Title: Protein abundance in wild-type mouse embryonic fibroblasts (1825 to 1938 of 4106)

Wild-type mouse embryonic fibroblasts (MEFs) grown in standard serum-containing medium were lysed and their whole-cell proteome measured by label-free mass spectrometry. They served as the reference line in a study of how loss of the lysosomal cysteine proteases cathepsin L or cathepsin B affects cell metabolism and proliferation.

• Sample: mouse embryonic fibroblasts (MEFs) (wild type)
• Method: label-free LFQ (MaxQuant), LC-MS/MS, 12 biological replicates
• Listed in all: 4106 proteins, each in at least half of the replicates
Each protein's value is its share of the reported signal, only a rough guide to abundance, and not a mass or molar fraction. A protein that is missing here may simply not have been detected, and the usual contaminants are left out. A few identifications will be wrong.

{"gene": "Uhrf1", "accession": "Q8VDF2", "description": "E3 ubiquitin-protein ligase UHRF1", "abundance (ppm)": 47, "found in": "12/12"}
{"gene": "Ndufs8", "accession": "Q8K3J1", "description": "NADH dehydrogenase [ubiquinone] iron-sulfur protein 8, mitochondrial", "abundance (ppm)": 47, "found in": "12/12"}
{"gene": "Nup37", "accession": "Q9CWU9", "description": "Nucleoporin Nup37", "abundance (ppm)": 47, "found in": "12/12"}
{"gene": "Cpt1a", "accession": "P97742", "description": "Carnitine O-palmitoyltransferase 1, liver isoform", "abundance (ppm)": 47, "found in": "12/12"}
{"gene": "Pum3", "accession": "Q8BKS9", "description": "Pumilio homolog 3", "abundance (ppm)": 47, "found in": "12/12"}
{"gene": "Cyrib", "accession": "Q921M7", "description": "CYFIP-related Rac1 interactor B", "abundance (ppm)": 47, "found in": "12/12"}
{"gene": "Camk1", "accession": "Q91YS8", "description": "Calcium/calmodulin-dependent protein kinase type 1", "abundance (ppm)": 47, "found in": "12/12"}
{"gene": "Eny2", "accession": "Q9JIX0", "description": "Transcription and mRNA export factor ENY2", "abundance (ppm)": 47, "found in": "11/12"}
{"gene": "Pfkm", "accession": "P47857", "description": "ATP-dependent 6-phosphofructokinase, muscle type", "abundance (ppm)": 47, "found in": "12/12"}
{"gene": "Drg2", "accession": "Q9QXB9", "description": "Developmentally-regulated GTP-binding protein 2", "abundance (ppm)": 47, "found in": "12/12"}
{"gene": "Cavin3", "accession": "Q91VJ2", "description": "Caveolae-associated protein 3", "abundance (ppm)": 47, "found in": "12/12"}
{"gene": "Slc25a13", "accession": "Q9QXX4", "description": "Electrogenic aspartate/glutamate antiporter SLC25A13, mitochondrial", "abundance (ppm)": 47, "found in": "12/12"}
{"gene": "Fnta", "accession": "Q61239", "description": "Protein farnesyltransferase/geranylgeranyltransferase type-1 subunit alpha", "abundance (ppm)": 47, "found in": "12/12"}
{"gene": "Ppm1g", "accession": "Q61074", "description": "Protein phosphatase 1G", "abundance (ppm)": 46, "found in": "12/12"}
{"gene": "Nup214", "accession": "Q80U93", "description": "Nuclear pore complex protein Nup214", "abundance (ppm)": 46, "found in": "12/12"}
{"gene": "Mtx2", "accession": "O88441", "description": "Metaxin-2", "abundance (ppm)": 46, "found in": "12/12"}
{"gene": "Tubg1/Tubg2", "accession": "P83887", "description": "Tubulin gamma-1 chain", "abundance (ppm)": 46, "found in": "12/12"}
{"gene": "Oplah", "accession": "Q8K010", "description": "5-oxoprolinase", "abundance (ppm)": 46, "found in": "12/12"}
{"gene": "Pfdn1", "accession": "Q9CWM4", "description": "Prefoldin subunit 1", "abundance (ppm)": 46, "found in": "12/12"}
{"gene": "Cdk11b", "accession": "P24788", "description": "Cyclin-dependent kinase 11B", "abundance (ppm)": 46, "found in": "12/12"}
{"gene": "Ppp1cc", "accession": "P63087", "description": "Serine/threonine-protein phosphatase PP1-gamma catalytic subunit", "abundance (ppm)": 46, "found in": "12/12"}
{"gene": "Uba5", "accession": "Q8VE47", "description": "Ubiquitin-like modifier-activating enzyme 5", "abundance (ppm)": 46, "found in": "12/12"}
{"gene": "Map7d1", "accession": "A2AJI0", "description": "MAP7 domain-containing protein 1", "abundance (ppm)": 46, "found in": "12/12"}
{"gene": "Usp47", "accession": "Q8BY87", "description": "Ubiquitin carboxyl-terminal hydrolase 47", "abundance (ppm)": 46, "found in": "12/12"}
{"gene": "Map1lc3b", "accession": "Q9CQV6", "description": "Microtubule-associated protein 1 light chain 3 beta", "abundance (ppm)": 46, "found in": "12/12"}
{"gene": "Eif2b3", "accession": "B1AUN2", "description": "Translation initiation factor eIF2B subunit gamma", "abundance (ppm)": 46, "found in": "12/12"}
{"gene": "Obsl1", "accession": "D3YYU8", "description": "Obscurin-like protein 1", "abundance (ppm)": 46, "found in": "12/12"}
{"gene": "Ufd1", "accession": "P70362", "description": "Ubiquitin recognition factor in ER-associated degradation protein 1", "abundance (ppm)": 46, "found in": "12/12"}
{"gene": "Rfc2", "accession": "Q9WUK4", "description": "Replication factor C subunit 2", "abundance (ppm)": 46, "found in": "12/12"}
{"gene": "Edf1", "accession": "Q9JMG1", "description": "Endothelial differentiation-related factor 1", "abundance (ppm)": 46, "found in": "11/12"}
{"gene": "Acp2", "accession": "P24638", "description": "Lysosomal acid phosphatase", "abundance (ppm)": 46, "found in": "12/12"}
{"gene": "Sec16a", "accession": "E9QAT4", "description": "Protein transport protein Sec16A", "abundance (ppm)": 46, "found in": "12/12"}
{"gene": "Prkca", "accession": "P20444", "description": "Protein kinase C alpha type", "abundance (ppm)": 46, "found in": "12/12"}
{"gene": "Cpsf2", "accession": "O35218", "description": "Cleavage and polyadenylation specificity factor subunit 2", "abundance (ppm)": 46, "found in": "12/12"}
{"gene": "Fip1l1", "accession": "Q9D824", "description": "Pre-mRNA 3'-end-processing factor FIP1", "abundance (ppm)": 45, "found in": "12/12"}
{"gene": "Cltb", "accession": "Q6IRU5", "description": "Clathrin light chain B", "abundance (ppm)": 45, "found in": "12/12"}
{"gene": "Bckdhb", "accession": "Q6P3A8", "description": "2-oxoisovalerate dehydrogenase subunit beta, mitochondrial", "abundance (ppm)": 45, "found in": "12/12"}
{"gene": "Emilin1", "accession": "Q99K41", "description": "EMILIN-1", "abundance (ppm)": 45, "found in": "12/12"}
{"gene": "Atad2", "accession": "Q8CDM1", "description": "ATPase family AAA domain-containing protein 2", "abundance (ppm)": 45, "found in": "12/12"}
{"gene": "Cdc42bpb", "accession": "Q7TT50", "description": "Serine/threonine-protein kinase MRCK beta", "abundance (ppm)": 45, "found in": "12/12"}
{"gene": "Emc8", "accession": "O70378", "description": "ER membrane protein complex subunit 8", "abundance (ppm)": 45, "found in": "12/12"}
{"gene": "Arfgap3", "accession": "Q9D8S3", "description": "ADP-ribosylation factor GTPase-activating protein 3", "abundance (ppm)": 45, "found in": "12/12"}
{"gene": "Cpped1", "accession": "Q8BFS6", "description": "Serine/threonine-protein phosphatase CPPED1", "abundance (ppm)": 45, "found in": "12/12"}
{"gene": "Gyg1", "accession": "Q9R062", "description": "Glycogenin-1", "abundance (ppm)": 45, "found in": "12/12"}
{"gene": "Napg", "accession": "Q9CWZ7", "description": "Gamma-soluble NSF attachment protein", "abundance (ppm)": 45, "found in": "12/12"}
{"gene": "Glmp", "accession": "Q9JHJ3", "description": "Glycosylated lysosomal membrane protein", "abundance (ppm)": 45, "found in": "12/12"}
{"gene": "Shc1", "accession": "P98083", "description": "SHC-transforming protein 1", "abundance (ppm)": 45, "found in": "12/12"}
{"gene": "Rabep2", "accession": "Q91WG2", "description": "Rab GTPase-binding effector protein 2", "abundance (ppm)": 45, "found in": "12/12"}
{"gene": "Wbp2", "accession": "P97765", "description": "WW domain-binding protein 2", "abundance (ppm)": 45, "found in": "12/12"}
{"gene": "Lsm3", "accession": "P62311", "description": "U6 snRNA-associated Sm-like protein LSm3", "abundance (ppm)": 44, "found in": "12/12"}
{"gene": "Rdh11", "accession": "Q9QYF1", "description": "Retinol dehydrogenase 11", "abundance (ppm)": 44, "found in": "12/12"}
{"gene": "Hspa14", "accession": "Q99M31", "description": "Heat shock 70 kDa protein 14", "abundance (ppm)": 44, "found in": "12/12"}
{"gene": "Arl1", "accession": "P61211", "description": "ADP-ribosylation factor-like protein 1", "abundance (ppm)": 44, "found in": "12/12"}
{"gene": "Zpr1", "accession": "Q62384", "description": "Zinc finger protein ZPR1", "abundance (ppm)": 44, "found in": "12/12"}
{"gene": "Supt6h", "accession": "Q62383", "description": "Transcription elongation factor SPT6", "abundance (ppm)": 44, "found in": "12/12"}
{"gene": "Rab31", "accession": "Q921E2", "description": "Ras-related protein Rab-31", "abundance (ppm)": 44, "found in": "12/12"}
{"gene": "Gnpnat1", "accession": "Q9JK38", "description": "Glucosamine 6-phosphate N-acetyltransferase", "abundance (ppm)": 44, "found in": "12/12"}
{"gene": "Rheb", "accession": "Q921J2", "description": "GTP-binding protein Rheb", "abundance (ppm)": 44, "found in": "10/12"}
{"gene": "Ube4b", "accession": "Q9ES00", "description": "Ubiquitin conjugation factor E4 B", "abundance (ppm)": 44, "found in": "12/12"}
{"gene": "Sun1", "accession": "Q9D666", "description": "SUN domain-containing protein 1", "abundance (ppm)": 44, "found in": "12/12"}
{"gene": "Snx27", "accession": "Q3UHD6", "description": "Sorting nexin-27", "abundance (ppm)": 44, "found in": "12/12"}
{"gene": "Afg3l2", "accession": "Q8JZQ2", "description": "Mitochondrial inner membrane m-AAA protease component AFG3L2", "abundance (ppm)": 44, "found in": "12/12"}
{"gene": "Ppp1r9b", "accession": "Q6R891", "description": "Neurabin-2", "abundance (ppm)": 44, "found in": "12/12"}
{"gene": "Unc45a", "accession": "Q99KD5", "description": "Protein unc-45 homolog A", "abundance (ppm)": 44, "found in": "12/12"}
{"gene": "Arpin", "accession": "Q9D0A3", "description": "Arpin", "abundance (ppm)": 44, "found in": "12/12"}
{"gene": "Mvd", "accession": "Q99JF5", "description": "Diphosphomevalonate decarboxylase", "abundance (ppm)": 44, "found in": "12/12"}
{"gene": "Rab5b", "accession": "P61021", "description": "Ras-related protein Rab-5B", "abundance (ppm)": 44, "found in": "12/12"}
{"gene": "Srpra", "accession": "Q9DBG7", "description": "Signal recognition particle receptor subunit alpha", "abundance (ppm)": 44, "found in": "12/12"}
{"gene": "Atrx", "accession": "Q61687", "description": "Transcriptional regulator ATRX", "abundance (ppm)": 44, "found in": "12/12"}
{"gene": "Pdcl3", "accession": "Q8BVF2", "description": "Phosducin-like protein 3", "abundance (ppm)": 44, "found in": "12/12"}
{"gene": "Stx7", "accession": "O70439", "description": "Syntaxin-7", "abundance (ppm)": 44, "found in": "12/12"}
{"gene": "Nisch", "accession": "Q80TM9", "description": "Nischarin", "abundance (ppm)": 44, "found in": "12/12"}
{"gene": "Spcs1", "accession": "Q9D958", "description": "Signal peptidase complex subunit 1", "abundance (ppm)": 44, "found in": "10/12"}
{"gene": "Mix23", "accession": "Q8R3Q6", "description": "Protein MIX23", "abundance (ppm)": 44, "found in": "12/12"}
{"gene": "Txn2", "accession": "P97493", "description": "Thioredoxin, mitochondrial", "abundance (ppm)": 44, "found in": "12/12"}
{"gene": "Pdcd10", "accession": "Q8VE70", "description": "Programmed cell death protein 10", "abundance (ppm)": 43, "found in": "12/12"}
{"gene": "Uap1", "accession": "Q91YN5", "description": "UDP-N-acetylhexosamine pyrophosphorylase", "abundance (ppm)": 43, "found in": "12/12"}
{"gene": "Rbfox2/Rbfox1", "accession": "Q8BP71", "description": "RNA binding protein fox-1 homolog 2", "abundance (ppm)": 43, "found in": "12/12"}
{"gene": "Bop1", "accession": "P97452", "description": "Ribosome biogenesis protein BOP1", "abundance (ppm)": 43, "found in": "12/12"}
{"gene": "Denr", "accession": "Q9CQJ6", "description": "Density-regulated protein", "abundance (ppm)": 43, "found in": "12/12"}
{"gene": "QNG1", "accession": "G3X8U3", "description": "Queuosine 5'-phosphate N-glycosylase/hydrolase", "abundance (ppm)": 43, "found in": "12/12"}
{"gene": "Mtarc2", "accession": "Q922Q1", "description": "Mitochondrial amidoxime reducing component 2", "abundance (ppm)": 43, "found in": "12/12"}
{"gene": "Tnpo2", "accession": "Q99LG2", "description": "Transportin-2", "abundance (ppm)": 43, "found in": "12/12"}
{"gene": "Msto1", "accession": "Q2YDW2", "description": "Protein misato homolog 1", "abundance (ppm)": 43, "found in": "12/12"}
{"gene": "Hspb8", "accession": "Q9JK92", "description": "Heat shock protein beta-8", "abundance (ppm)": 43, "found in": "12/12"}
{"gene": "Rrp12", "accession": "Q6P5B0", "description": "RRP12-like protein", "abundance (ppm)": 43, "found in": "12/12"}
{"gene": "Dnajb1", "accession": "Q9QYJ3", "description": "DnaJ homolog subfamily B member 1", "abundance (ppm)": 43, "found in": "12/12"}
{"gene": "Nhp2", "accession": "Q9CRB2", "description": "H/ACA ribonucleoprotein complex subunit 2", "abundance (ppm)": 43, "found in": "12/12"}
{"gene": "Enpp1", "accession": "P06802", "description": "Ectonucleotide pyrophosphatase/phosphodiesterase family member 1", "abundance (ppm)": 43, "found in": "12/12"}
{"gene": "Cstf1", "accession": "Q99LC2", "description": "Cleavage stimulation factor subunit 1", "abundance (ppm)": 43, "found in": "12/12"}
{"gene": "Rbms1", "accession": "Q91W59", "description": "RNA-binding motif, single-stranded-interacting protein 1", "abundance (ppm)": 43, "found in": "12/12"}
{"gene": "Ctbp2", "accession": "P56546", "description": "C-terminal-binding protein 2", "abundance (ppm)": 43, "found in": "12/12"}
{"gene": "Nudt2", "accession": "P56380", "description": "Bis(5'-nucleosyl)-tetraphosphatase [asymmetrical]", "abundance (ppm)": 43, "found in": "12/12"}
{"gene": "Atp6v1f", "accession": "Q9D1K2", "description": "V-type proton ATPase subunit F", "abundance (ppm)": 43, "found in": "12/12"}
{"gene": "Fam107b", "accession": "Q3TGF2", "description": "Protein FAM107B", "abundance (ppm)": 43, "found in": "12/12"}
{"gene": "Col10a1", "accession": "Q05306", "description": "Collagen alpha-1(X) chain", "abundance (ppm)": 43, "found in": "12/12"}
{"gene": "Ilvbl", "accession": "Q8BU33", "description": "2-hydroxyacyl-CoA lyase 2", "abundance (ppm)": 43, "found in": "12/12"}
{"gene": "Rfc3", "accession": "Q8R323", "description": "Replication factor C subunit 3", "abundance (ppm)": 43, "found in": "12/12"}
{"gene": "Mical2", "accession": "Q8BML1", "description": "[F-actin]-monooxygenase MICAL2", "abundance (ppm)": 43, "found in": "6/12"}
{"gene": "Eef1e1", "accession": "Q9D1M4", "description": "Eukaryotic translation elongation factor 1 epsilon-1", "abundance (ppm)": 42, "found in": "12/12"}
{"gene": "Rbms2", "accession": "Q8VC70", "description": "RNA-binding motif, single-stranded-interacting protein 2", "abundance (ppm)": 42, "found in": "12/12"}
{"gene": "Sap18", "accession": "O55128", "description": "Histone deacetylase complex subunit SAP18", "abundance (ppm)": 42, "found in": "12/12"}
{"gene": "Smarca4", "accession": "Q3TKT4", "description": "SWI/SNF-related matrix-associated actin-dependent regulator of chromatin subfamily A member 4", "abundance (ppm)": 42, "found in": "12/12"}
{"gene": "Anapc1", "accession": "P53995", "description": "Anaphase-promoting complex subunit 1", "abundance (ppm)": 42, "found in": "12/12"}
{"gene": "Plxdc2", "accession": "Q9DC11", "description": "Plexin domain-containing protein 2", "abundance (ppm)": 42, "found in": "12/12"}
{"gene": "Mpc2", "accession": "Q9D023", "description": "Mitochondrial pyruvate carrier 2", "abundance (ppm)": 42, "found in": "12/12"}
{"gene": "Polr2e", "accession": "Q80UW8", "description": "DNA-directed RNA polymerases I, II, and III subunit RPABC1", "abundance (ppm)": 42, "found in": "12/12"}
{"gene": "Ndufa2", "accession": "Q9CQ75", "description": "NADH dehydrogenase [ubiquinone] 1 alpha subcomplex subunit 2", "abundance (ppm)": 42, "found in": "12/12"}
{"gene": "Nfib", "accession": "P97863", "description": "Nuclear factor 1 B-type", "abundance (ppm)": 42, "found in": "12/12"}
{"gene": "Commd9", "accession": "Q8K2Q0", "description": "COMM domain-containing protein 9", "abundance (ppm)": 42, "found in": "12/12"}
{"gene": "Ndufb4", "accession": "Q9CQC7", "description": "NADH dehydrogenase [ubiquinone] 1 beta subcomplex subunit 4", "abundance (ppm)": 42, "found in": "12/12"}
{"gene": "Nagk", "accession": "Q9QZ08", "description": "N-acetyl-D-glucosamine kinase", "abundance (ppm)": 42, "found in": "12/12"}
{"gene": "Tpx2", "accession": "A2APB8", "description": "Targeting protein for Xklp2", "abundance (ppm)": 42, "found in": "12/12"}
{"gene": "Hmbs", "accession": "P22907", "description": "Porphobilinogen deaminase", "abundance (ppm)": 42, "found in": "12/12"}